## Phosphoinositide molecular species in mouse kidney

Whole kidneys were collected from perfused 8-week-old male C57BL/6J mice and frozen in liquid nitrogen. Lipids were extracted with acidified chloroform–methanol and methylated with trimethylsilyl diazomethane. They were then analysed by supercritical fluid chromatography–MS/MS, a method built to distinguish all seven phosphoinositide regioisomers.

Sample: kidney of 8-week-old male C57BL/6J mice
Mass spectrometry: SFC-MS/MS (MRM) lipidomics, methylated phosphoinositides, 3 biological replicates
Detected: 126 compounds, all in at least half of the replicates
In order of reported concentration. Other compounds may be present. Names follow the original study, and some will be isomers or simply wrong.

PI 38:4
PI 40:6
PI 38:3
PI 38:6
PI 38:5
PI 40:5
PI 36:2
PIP 38:4
PIP2(4,5) 38:4
PI 32:0
PI 40:7
PI 34:0
PIP 38:3
PI 40:4
PI 38:2
PIP2(4,5) 38:3
PIP 40:6
PI 36:1
PIP2(4,5) 40:6
PIP 36:2
PI 40:3
PIP2(3,5) 38:4
PIP2(4,5) 36:2
PIP 36:4
PIP 38:6
PIP2(4,5) 38:5
PIP 38:5
PI 36:6
PIP2(4,5) 38:6
PIP2(3,4) 38:4
PIP2(4,5) 36:4
PIP 40:5
PI 36:0
PIP 34:2
PIP 34:1
PIP 36:3
PIP 34:0
PIP 36:1
PIP2(4,5) 40:5
PIP2(4,5) 36:3
PIP 38:2
PIP 32:0
PI 36:5
PIP2(4,5) 34:2
PIP2(4,5) 38:2
PIP2(4,5) 36:1
PIP2(4,5) 34:1
PIP2(3,5) 36:2
PIP2(3,5) 38:3
PIP2(3,4) 38:3
PIP2(3,5) 40:6
PIP 40:4
PIP2(3,4) 40:6
PIP 40:7
PIP2(3,5) 36:4
PIP 36:5
PIP 36:0
PIP2 36:2
PIP2(4,5) 40:4
PIP2(4,5) 34:0
PIP2(3,5) 38:6
PIP2(3,4) 36:4
PIP 32:1
PIP 40:3
PIP2(4,5) 36:5
PIP2(4,5) 40:7
PIP2(3,4) 38:6
PIP 36:6
PIP2(3,5) 34:2
PIP 32:2
PIP2 34:1
PIP2(3,5) 34:1
PIP2(3,4) 40:5
PIP2(3,5) 40:5
PIP2 34:2
PIP2(3,4) 38:5
PIP2(3,5) 36:3
PIP2 32:0
PIP2 34:0
PIP2(3,5) 38:2
PIP2(3,5) 32:0
PIP2(3,5) 38:5
PIP3 38:4
PIP2(4,5) 32:1
PIP2(3,4) 36:3
PIP2(3,4) 38:2
PIP2(4,5) 40:3
PIP2(3,5) 34:0
PIP2(3,5) 40:4
PIP3 36:4
PIP2(3,4) 40:4
PIP2(3,5) 40:7
PIP2(3,5) 36:5
PIP2(4,5) 32:2
PIP3 36:3
PIP2(3,4) 36:5
PIP2(3,4) 40:7
PIP3 38:5
PIP2(3,5) 40:3
PIP3 38:3
PIP3 38:6
PIP3 40:6
PIP2 36:0
PIP2 32:1
PIP2(3,4) 40:3
PIP3 34:2
PIP2(3,5) 32:1
PIP2(4,5) 36:6
PIP3 36:2
PIP3 40:7
PIP2(3,4) 36:6
PIP3 34:1
PIP3 38:2
PIP3 32:1
PIP3 40:5
PIP3 36:1
PIP3 32:0
PIP3 36:0
PIP3 36:5
PIP3 40:4
PIP3 36:6
PIP2(3,5) 32:2
PIP2 32:2
PIP3 40:3
PIP3 32:2
PIP2(3,5) 36:6

PI 38:4 leads, and PI 40:6 is unusually prominent in second place, ahead of PI 38:3 and 38:6. Among phosphorylated lipids, 38:4 species of the monophosphate and of PI(4,5)P2 are highest. Monophosphates are listed without an assigned ring position.